## Drosophila melanogaster Pp2A-29B, Serine/threonine-protein phosphatase PP2A 65 kDa regulatory subunit

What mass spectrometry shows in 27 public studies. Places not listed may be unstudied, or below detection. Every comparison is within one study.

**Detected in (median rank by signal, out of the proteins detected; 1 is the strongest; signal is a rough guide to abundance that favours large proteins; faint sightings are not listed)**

- preblastoderm embryo extract	rank 56 of 2500 (1 study)
- S2R+ cells	rank 200 of 4200 (1 study)
- prepupa	rank 420 of 6900 (1 study)
- S2 cells (Drosophila melanogaster with Cricket paralysis virus)	rank 200 of 1400 (1 study)
- embryo	rank 220 of 1600 (1 study)
- S2 cells	rank 210 of 1400 (1 study)
- testis	rank 510 of 5700 (1 study)
- head	rank 500 of 5300 (3 studies, 350 to 670)
- larva	rank 600 of 5100 (2 studies, 450 to 760)
- flight muscle	rank 420 of 2200 (1 study)
- trachea	rank 240 of 700 (1 study)
- whole body	rank 560 of 3100 (3 studies, 340 to 630)
- midgut	rank 390 of 1400 (3 studies, 280 to 710)
- female reproductive tract	rank 590 of 1700 (1 study)
- male accessory gland	rank 620 of 1500 (1 study)

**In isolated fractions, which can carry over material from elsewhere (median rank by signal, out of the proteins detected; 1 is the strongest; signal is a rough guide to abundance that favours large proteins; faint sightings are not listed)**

- S2 cells, lipid droplets	rank 130 of 4100 (1 study)
- brain, mitochondria	rank 150 of 2000 (1 study)
- L2-4 cells, cytoplasm	rank 230 of 3300 (1 study)
- L2-4 cells, membranes	rank 320 of 3900 (1 study)
- embryo, nucleus	rank 440 of 3600 (1 study)
- L2-4 cells, soluble nuclear extract	rank 460 of 3800 (1 study)
- L2-4 cells, chromatin	rank 530 of 3400 (1 study)
- L2-4 cells, final pellet	rank 580 of 3300 (1 study)
- Kc167 cells, nucleus	rank 770 of 3600 (1 study)

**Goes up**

- P. entomophila infection (6 h) vs uninfected, in dissected guts of adult male Drosophila melanogaster: 1.9× (n=5)
- P. entomophila infection (16 h) vs uninfected, in dissected guts of adult male Drosophila melanogaster: 2.2× (n=5)
- P. entomophila infection (16 h) vs uninfected, in dissected guts of adult female Drosophila melanogaster: 2.8× (n=5)

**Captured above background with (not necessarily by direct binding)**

- Golgi Mgat2-TurboID vs lacZ without TurboID, in NeutrAvidin pull-downs of biotinylated proteins from fat body of non-ablated Drosophila melanogaster larvae, sampled at the 6 h time point: 3.9× (n=3)
- Shu-FLAG pull-down vs luciferase-FLAG pull-down, in anti-FLAG pull-downs from Drosophila melanogaster OSCs expressing Shu-FLAG vs anti-FLAG pull-downs from Drosophila melanogaster OSCs expressing luciferase-FLAG: 6.4× (n=3)
- GFP-Fbxo42 pull-down vs GFP alone, in anti-GFP pull-downs from ovaries of Drosophila melanogaster expressing GFP-tagged proteins: 12× (n=2)
- FLAG-dIntS13 wild-type pull-down vs naive cells pull-down, in anti-FLAG pull-downs from nuclear extracts of Drosophila S2 cells: 2.8× (n=3)